== PGDH2 – D-3-phosphoglycerate dehydrogenase 2, chloroplastic, Arabidopsis thaliana [O04130] ==

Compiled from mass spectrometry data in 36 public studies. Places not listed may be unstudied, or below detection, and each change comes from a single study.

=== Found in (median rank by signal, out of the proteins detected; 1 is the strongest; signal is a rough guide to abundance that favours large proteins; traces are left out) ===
  leaf epidermis [rank 630 of 3700 (1 study)]
  leaf epidermis (Arabidopsis thaliana with Fusarium graminearum) [rank 700 of 3600 (1 study)]
  cell suspension culture [rank 950 of 4800 (1 study)]
  shoot [rank 1400 of 5200 (4 studies, 890 to 3600)]
  seedling [rank 1800 of 5000 (10 studies, middle half 1600 to 2200)]
  cultured cells [rank 1900 of 5100 (2 studies, 1200 to 2700)]
  leaf [rank 1500 of 2800 (7 studies, 900 to 2400)]
  root [rank 2500 of 6600 (5 studies, 890 to 3300)]
  whole plant [rank 2300 of 4800 (4 studies, 1000 to 6100)]
  rosette [rank 2600 of 4000 (2 studies, 1500 to 3600)]

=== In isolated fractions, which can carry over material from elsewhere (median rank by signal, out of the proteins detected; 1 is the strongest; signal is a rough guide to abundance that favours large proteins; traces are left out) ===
  cell suspension culture, soluble fraction [rank 1500 of 6000 (1 study)]

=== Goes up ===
  low phosphate with jasmonic acid vs control medium [chromatin-enriched fraction of 5-day-old etiolated Arabidopsis thaliana Col-0 seedling shoots]: quantified only in WT low Pi+JA (n=3)
  jasmonic acid vs control medium [chromatin-enriched fraction of 5-day-old etiolated Arabidopsis thaliana al6 mutant seedling shoots]: quantified only in al6 JA (n=3)
  combined high light and chilling stress (72 h) vs control conditions, in Col-0 [rosette leaves of Arabidopsis thaliana Col-0 plants]: 3.1-fold (n=3)
  ciaf1-1 mutant vs wild type Col-0 [leaves of mature rosette of Arabidopsis thaliana]: 1.3-fold (n=2)
  hypk-3 mutant vs wild type [leaves of Arabidopsis thaliana plants]: 1.5-fold (n=3)
  gnat7 knockout vs wild type [rosette leaves of 7-week-old Arabidopsis thaliana Col-0 plants grown in short days]: 1.9-fold (n=4)
  proUBQ10::sfGFP-MfnG (OMY-producing) vs wild type [roots of 14-day-old Arabidopsis thaliana seedlings grown on MS Gelzan plates]: 1.9-fold (n=3)
  90 min twilight vs 0 min twilight in wild type [rosettes of Arabidopsis thaliana Col-0 plants grown in 12 h light/12 h dark]: 1.9-fold (n=4)
  150 mM NaCl for 2 days vs untreated, in Col-0 [seedlings of Arabidopsis thaliana Col-0]: 9.5-fold (n=3)
  150 mM NaCl for 2 days vs untreated, in bes1-D [seedlings of Arabidopsis thaliana bes1-D mutant]: 9-fold (n=3)
  var1-1 mutant vs wild type, under cold stress at 12 °C [whole Arabidopsis thaliana plants]: 7.2-fold (n=3)
  nitrogen starvation vs control with nitrogen [Arabidopsis thaliana Col-0 plants]: 12-fold (n=4)
  nitrogen starvation vs control with nitrogen, in atg5 knockout [Arabidopsis thaliana plants]: 9.6-fold (n=4)
  nitrogen starvation vs control with nitrogen, in atg7 knockout [Arabidopsis thaliana plants]: 9.9-fold (n=4)
  nitrogen starvation vs control with nitrogen, in atg8 nine-gene mutant [Arabidopsis thaliana plants]: 9.1-fold (n=4)

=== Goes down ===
  phosphate vs phosphate-starved [Arabidopsis thaliana suspension cell cultures]: 3.2-fold (n=4)
  phosphite vs phosphate-starved [Arabidopsis thaliana suspension cell cultures]: 1.7-fold (n=4)
  phosphate vs phosphite [Arabidopsis thaliana suspension cell cultures]: 1.9-fold (n=4)
  10 mM KNO3 vs 1 mM KNO3, in Col-0 wild type [roots of 11-day-old Arabidopsis thaliana seedlings]: 2.9-fold (n=4)
  10 mM KNO3 vs 1 mM KNO3, in nlp7 mutant [roots of 11-day-old Arabidopsis thaliana seedlings]: 3.3-fold (n=4)
  10 mM KNO3 vs 1 mM KNO3, in anac mutant [roots of 11-day-old Arabidopsis thaliana seedlings]: 2.6-fold (n=3)
  48 h phosphate resupply vs continued phosphate starvation [shoots of Arabidopsis thaliana seedlings]: 2-fold (n=4)
  carbon starvation vs control with carbon [Arabidopsis thaliana Col-0 plants]: 2-fold (n=4)
  carbon starvation vs control with carbon, in atg5 knockout [Arabidopsis thaliana plants]: 2.2-fold (n=4)
  carbon starvation vs control with carbon, in atg7 knockout [Arabidopsis thaliana plants]: 2.1-fold (n=4)
  carbon starvation vs control with carbon, in atg8 nine-gene mutant [Arabidopsis thaliana plants]: 6-fold (n=4)

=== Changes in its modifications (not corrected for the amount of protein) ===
  S73 phosphorylation (O04130): phosphate vs phosphate-starved [Arabidopsis thaliana suspension cell cultures]: 2-fold higher (n=4)
  S73 phosphorylation (O04130): phosphite vs phosphate-starved [Arabidopsis thaliana suspension cell cultures]: 2.5-fold higher (n=3)
  T68 phosphorylation (O04130): phosphate vs phosphate-starved [Arabidopsis thaliana suspension cell cultures]: 3.6-fold higher (n=4)